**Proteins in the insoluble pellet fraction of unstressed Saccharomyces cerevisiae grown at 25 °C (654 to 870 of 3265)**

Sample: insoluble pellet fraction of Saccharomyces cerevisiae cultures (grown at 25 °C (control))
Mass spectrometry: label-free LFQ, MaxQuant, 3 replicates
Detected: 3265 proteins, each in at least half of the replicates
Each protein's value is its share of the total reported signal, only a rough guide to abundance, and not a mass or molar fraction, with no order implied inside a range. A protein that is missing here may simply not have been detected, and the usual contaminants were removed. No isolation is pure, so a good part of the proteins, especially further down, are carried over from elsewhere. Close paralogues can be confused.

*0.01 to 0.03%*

| gene | accession | protein name |
| --- | --- | --- |
| AAP1 | P37898 | Alanine/arginine aminopeptidase |
| ADE2 | P21264 | Phosphoribosylaminoimidazole carboxylase |
| ADE4 | P04046 | Amidophosphoribosyltransferase |
| ADO1 | P47143 | Adenosine kinase |
| ALE1 | Q08548 | Lysophospholipid acyltransferase |
| ALG2 | P43636 | Alpha-1,3/1,6-mannosyltransferase ALG2 |
| ALG9 | P53868 | Alpha-1,2-mannosyltransferase ALG9 |
| APL4 | Q12028 | AP-1 complex subunit gamma-1 |
| APL5 | Q08951 | AP-3 complex subunit delta |
| ARC35 | P53731 | Actin-related protein 2/3 complex subunit 2 |
| ASN1 | P49089 | Asparagine synthetase [glutamine-hydrolyzing] 1 |
| AST1 | P35183 | Protein AST1 |
| ATM1 | P40416 | Iron-sulfur clusters transporter ATM1, mitochondrial |
| ATO3 | Q12359 | Ammonia transport outward protein 3 |
| BCH1 | Q05029 | Protein BCH1 |
| BMS1 | Q08965 | Ribosome biogenesis protein BMS1 |
| BRE5 | P53741 | UBP3-associated protein BRE5 |
| BRX1 | Q08235 | Ribosome biogenesis protein BRX1 |
| CAJ1 | P39101 | Protein CAJ1 |
| CAM1 | P29547 | Elongation factor 1-gamma 1 |
| CDC10 | P25342 | Cell division control protein 10 |
| CDC11 | P32458 | Cell division control protein 11 |
| CHD1 | P32657 | Chromo domain-containing protein 1 |
| CHS3 | P29465 | Chitin synthase 3 |
| CHS5 | Q12114 | Chitin biosynthesis protein CHS5 |
| COY1 | P34237 | Protein CASP |
| CPA2 | P03965 | Carbamoyl phosphate synthase arginine-specific large chain |
| CRN1 | Q06440 | Coronin-like protein |
| CRP1 | P38845 | Cruciform DNA-recognizing protein 1 |
| CSE1 | P33307 | Importin alpha re-exporter |
| CSR1 | Q06705 | Phosphatidylinositol transfer protein CSR1 |
| CWP1 | P28319 | Cell wall protein CWP1 |
| CYB5 | P40312 | Cytochrome b5 |
| CYC8 | P14922 | General transcriptional corepressor CYC8 |
| CYT1 | P07143 | Cytochrome c1, heme protein, mitochondrial |
| DAK1 | P54838 | Dihydroxyacetone kinase 1 |
| DBP9 | Q06218 | ATP-dependent RNA helicase DBP9 |
| DCP2 | P53550 | m7GpppN-mRNA hydrolase |
| DNM1 | P54861 | Dynamin-related protein DNM1 |
| DOP1 | Q03921 | Protein DOP1 |
| DUG1 | P43616 | Cys-Gly metallodipeptidase DUG1 |
| ECM16 | Q04217 | Probable ATP-dependent RNA helicase DHR1 |
| EDE1 | P34216 | EH domain-containing and endocytosis protein 1 |
| EMC2 | P47133 | ER membrane protein complex subunit 2 |
| ERG2 | P32352 | C-8 sterol isomerase ERG2 |
| ERG26 | P53199 | Sterol-4-alpha-carboxylate 3-dehydrogenase ERG26, decarboxylating |
| ERG4 | P25340 | Delta(24(24(1)))-sterol reductase ERG4 |
| ERG5 | P54781 | C-22 sterol desaturase ERG5 |
| ERP2 | P39704 | Protein ERP2 |
| ERV14 | P53173 | ER-derived vesicles protein ERV14 |
| ERV46 | P39727 | ER-derived vesicles protein ERV46 |
| ESF1 | Q06344 | Pre-rRNA-processing protein ESF1 |
| FCY2 | P17064 | Purine-cytosine permease FCY2 |
| FPR4 | Q06205 | FK506-binding protein 4 |
| FSF1 | Q12029 | Sideroflexin FSF1 |
| FUI1 | P38196 | Uridine permease |
| GBP2 | P25555 | Serine/arginine (SR)-type shuttling mRNA binding protein GBP2 |
| GCD7 | P32502 | Translation initiation factor eIF2B subunit beta |
| GDI1 | P39958 | Rab GDP-dissociation inhibitor |
| GEA2 | P39993 | ARF guanine-nucleotide exchange factor 2 |
| GGA2 | P38817 | ADP-ribosylation factor-binding protein GGA2 |
| GIN4 | Q12263 | Serine/threonine-protein kinase GIN4 |
| GLN1 | P32288 | Glutamine synthetase |
| GPA1 | P08539 | Guanine nucleotide-binding protein alpha-1 subunit |
| GPD1 | Q00055 | Glycerol-3-phosphate dehydrogenase [NAD(+)] 1 |
| GPH1 | P06738 | Glycogen phosphorylase |
| GPI16 | P38875 | GPI transamidase component GPI16 |
| GUT2 | P32191 | Glycerol-3-phosphate dehydrogenase, mitochondrial |
| HAM1 | P47119 | Inosine triphosphate pyrophosphatase |
| HCA4 | P20448 | ATP-dependent RNA helicase HCA4 |
| HCR1 | Q05775 | Eukaryotic translation initiation factor 3 subunit J |
| HFD1 | Q04458 | Fatty aldehyde dehydrogenase HFD1 |
| HMG2 | P12684 | 3-hydroxy-3-methylglutaryl-coenzyme A reductase 2 |
| HSP78 | P33416 | Heat shock protein 78, mitochondrial |
| IFA38 | P38286 | Very-long-chain 3-oxoacyl-CoA reductase |
| JJJ3 | P47138 | Diphthamide biosynthesis protein 4 |
| KRI1 | P42846 | Protein KRI1 |
| KRR1 | P25586 | KRR1 small subunit processome component |
| LCB4 | Q12246 | Sphingoid long chain base kinase 4 |
| LIA1 | P47120 | Deoxyhypusine hydroxylase |
| LSC1 | P53598 | Succinate--CoA ligase [ADP-forming] subunit alpha, mitochondrial |
| LYS2 | P07702 | L-2-aminoadipate reductase |
| MAK11 | P20484 | Protein MAK11 |
| MAK5 | P38112 | ATP-dependent RNA helicase MAK5 |
| MCK1 | P21965 | Protein kinase MCK1 |
| MCM3 | P24279 | DNA replication licensing factor MCM3 |
| MCR1 | P36060 | NADH-cytochrome b5 reductase 2 |
| MDH1 | P17505 | Malate dehydrogenase, mitochondrial |
| MDH3 | P32419 | Malate dehydrogenase, peroxisomal |
| MDJ1 | P35191 | DnaJ homolog 1, mitochondrial |
| MIC60 | P36112 | MICOS complex subunit MIC60 |
| MMF1 | P40185 | Protein MMF1, mitochondrial |
| MNN9 | P39107 | Mannan polymerase complexes subunit MNN9 |
| MPP10 | P47083 | U3 small nucleolar RNA-associated protein MPP10 |
| MRI1 | Q06489 | Methylthioribose-1-phosphate isomerase |
| MRT4 | P33201 | Ribosome assembly factor MRT4 |
| MSS116 | P15424 | ATP-dependent RNA helicase MSS116, mitochondrial |
| MTC1 | P47018 | Maintenance of telomere capping protein 1 |
| MYO5 | Q04439 | Myosin-5 |
| NAM7 | P30771 | ATP-dependent helicase NAM7 |
| NCL1 | P38205 | Multisite-specific tRNA:(cytosine-C(5))-methyltransferase |
| NET1 | P47035 | Nucleolar protein NET1 |
| NIC96 | P34077 | Nucleoporin NIC96 |
| NMD5 | P46970 | Nonsense-mediated mRNA decay protein 5 |
| NOC3 | Q07896 | Nucleolar complex-associated protein 3 |
| NOP13 | P53883 | Nucleolar protein 13 |
| NOT3 | P06102 | General negative regulator of transcription subunit 3 |
| NSA1 | P53136 | Ribosome biogenesis protein NSA1 |
| NSP1 | P14907 | Nucleoporin NSP1 |
| NTE1 | Q04958 | Lysophospholipase NTE1 |
| NUP120 | P35729 | Nucleoporin NUP120 |
| NUP133 | P36161 | Nucleoporin NUP133 |
| NUP145 | P49687 | Nucleoporin NUP145 |
| ODC2 | Q99297 | Mitochondrial 2-oxodicarboxylate carrier 2 |
| OPT1 | P40897 | Oligopeptide transporter 1 |
| OSH2 | Q12451 | Oxysterol-binding protein homolog 2 |
| PAT1 | P25644 | Deadenylation-dependent mRNA-decapping factor PAT1 |
| PBP1 | P53297 | PAB1-binding protein 1 |
| PDR16 | P53860 | Phosphatidylinositol transfer protein PDR16 |
| PDX1 | P16451 | Pyruvate dehydrogenase complex protein X component, mitochondrial |
| PFS2 | P42841 | Polyadenylation factor subunit 2 |
| PGM2 | P37012 | Phosphoglucomutase 2 |
| PHB2 | P50085 | Prohibitin-2 |
| PHO86 | P46956 | Inorganic phosphate transporter PHO86 |
| PIM1 | P36775 | Lon protease homolog, mitochondrial |
| PIS1 | P06197 | CDP-diacylglycerol--inositol 3-phosphatidyltransferase |
| PLB1 | P39105 | Lysophospholipase 1 |
| PMI40 | P29952 | Mannose-6-phosphate isomerase |
| POL2 | P21951 | DNA polymerase epsilon catalytic subunit A |
| PRE8 | P23639 | Proteasome subunit alpha type-2 |
| PRO3 | P32263 | Pyrroline-5-carboxylate reductase |
| PRS3 | P38689 | Ribose-phosphate pyrophosphokinase 3 |
| PRS5 | Q12265 | Ribose-phosphate pyrophosphokinase 5 |
| PSE1 | P32337 | Importin subunit beta-3 |
| PSG1 | P36081 | PMA1 stabilization in the Golgi protein 1 |
| PSP2 | P50109 | Protein PSP2 |
| PTA1 | Q01329 | Pre-tRNA-processing protein PTA1 |
| PTM1 | P32857 | Membrane protein PTM1 |
| PTR2 | P32901 | Peptide transporter PTR2 |
| QDR2 | P40474 | Quinidine resistance protein 2 |
| RAS1 | P01119 | Ras-like protein 1 |
| RBG2 | P53295 | Ribosome-interacting GTPase 2 |
| RCF2 | P53721 | Respiratory supercomplex factor 2, mitochondrial |
| RET1 | P22276 | DNA-directed RNA polymerase III subunit RPC2 |
| REX4 | Q08237 | RNA exonuclease 4 |
| RIX1 | P38883 | Pre-rRNA-processing protein RIX1 |
| RIX7 | Q07844 | Ribosome biogenesis ATPase RIX7 |
| ROK1 | P45818 | ATP-dependent RNA helicase ROK1 |
| RPA43 | P46669 | DNA-directed RNA polymerase I subunit RPA43 |
| RPL9B | P51401 | Large ribosomal subunit protein uL6B |
| RPN6 | Q12377 | 26S proteasome regulatory subunit RPN6 |
| RPP1A | P05318 | Large ribosomal subunit protein P1A |
| RPS28A/RPS28B | Q3E7X9 | Small ribosomal subunit protein eS28A |
| RPT2 | P40327 | 26S proteasome regulatory subunit 4 homolog |
| RPT4 | P53549 | 26S proteasome subunit RPT4 |
| RRP3 | P38712 | ATP-dependent rRNA helicase RRP3 |
| RRS1 | Q08746 | Regulator of ribosome biosynthesis |
| RSC2 | Q06488 | Chromatin structure-remodeling complex subunit RSC2 |
| RSC3 | Q06639 | Chromatin structure-remodeling complex protein RSC3 |
| RSC8 | P43609 | Chromatin structure-remodeling complex protein RSC8 |
| RTS1 | P38903 | Serine/threonine-protein phosphatase 2A 56 kDa regulatory subunit delta isoform |
| SCL1 | P21243 | Proteasome subunit alpha type-1 |
| SEC13 | Q04491 | Protein transport protein SEC13 |
| SEC8 | P32855 | Exocyst complex component SEC8 |
| SER33 | P40510 | D-3-phosphoglycerate dehydrogenase 2 |
| SFB3 | P38810 | SED5-binding protein 3 |
| SIN3 | P22579 | Transcriptional regulatory protein SIN3 |
| SKI2 | P35207 | Antiviral helicase SKI2 |
| SLY1 | P22213 | Protein SLY1 |
| SNU13 | P39990 | 13 kDa ribonucleoprotein-associated protein |
| SOD1 | P00445 | Superoxide dismutase [Cu-Zn] |
| SPA2 | P23201 | Protein SPA2 |
| SPE3 | Q12074 | Spermidine synthase SPE3 |
| SPT5 | P27692 | Transcription elongation factor SPT5 |
| SRP54 | P20424 | Signal recognition particle subunit SRP54 |
| SRP68 | P38687 | Signal recognition particle subunit SRP68 |
| SRP72 | P38688 | Signal recognition particle subunit SRP72 |
| SSA4 | P22202 | Heat shock protein SSA4 |
| STE6 | P12866 | Alpha-factor-transporting ATPase |
| SYP1 | P25623 | Suppressor of yeast profilin deletion |
| TAF5 | P38129 | SAGA complex/transcription factor TFIID complex subunit TAF5 |
| TAF8 | Q03750 | Transcription initiation factor TFIID subunit 8 |
| TIF4632 | P39936 | Eukaryotic initiation factor 4F subunit p130 |
| TIM23 | P32897 | Mitochondrial import inner membrane translocase subunit TIM23 |
| TMA20 | P89886 | Translation machinery-associated protein 20 |
| TMA22 | P47089 | Translation machinery-associated protein 22 |
| TPD3 | P31383 | Protein phosphatase PP2A regulatory subunit A |
| TPS1 | Q00764 | Alpha,alpha-trehalose-phosphate synthase [UDP-forming] 56 kDa subunit |
| TPS2 | P31688 | Trehalose-phosphatase |
| TRM1 | P15565 | tRNA (guanine(26)-N(2))-dimethyltransferase, mitochondrial |
| TRM3 | Q07527 | tRNA (guanosine(18)-2'-O)-methyltransferase |
| TUP1 | P16649 | General transcriptional corepressor TUP1 |
| TVP18 | Q04767 | Golgi apparatus membrane protein TVP18 |
| TY2B-GR2/TY2B-F/TY2B-GR1/… | P0CX64 | Transposon Ty2-GR2 Gag-Pol polyprotein |
| UFD4 | P33202 | Ubiquitin fusion degradation protein 4 |
| URA5 | P13298 | Orotate phosphoribosyltransferase 1 |
| UTP15 | Q04305 | U3 small nucleolar RNA-associated protein 15 |
| UTP4 | Q06679 | U3 small nucleolar RNA-associated protein 4 |
| UTP8 | P53276 | U3 small nucleolar RNA-associated protein 8 |
| VAN1 | P23642 | Mannan polymerase I complex VAN1 subunit |
| VBA4 | Q04602 | Vacuolar basic amino acid transporter 4 |
| VID27 | P40157 | Vacuolar import and degradation protein 27 |
| VMA3 | P25515 | V-type proton ATPase subunit c |
| VMA8 | P32610 | V-type proton ATPase subunit D |
| VPS21 | P36017 | Vacuolar protein sorting-associated protein 21 |
| VTC3 | Q02725 | Vacuolar transporter chaperone 3 complex subunit 3 |
| VTH2/VTH1 | P40890 | VPS10 homolog 2 |
| YCK1 | P23291 | Casein kinase I homolog 1 |
| YGR054W | P53235 | Eukaryotic translation initiation factor 2A |
| YGR130C | P53278 | Uncharacterized protein YGR130C |
| YIP3 | P53633 | Prenylated Rab acceptor 1 |
| YMR295C | Q03559 | Uncharacterized protein YMR295C |
| YNL247W | P53852 | Cysteine--tRNA ligase |
| YPK1 | P12688 | Serine/threonine-protein kinase YPK1 |
| YPT31 | P38555 | GTP-binding protein YPT31/YPT8 |
| YRB1 | P41920 | Ran-specific GTPase-activating protein 1 |
| ZEO1 | Q08245 | Protein ZEO1 |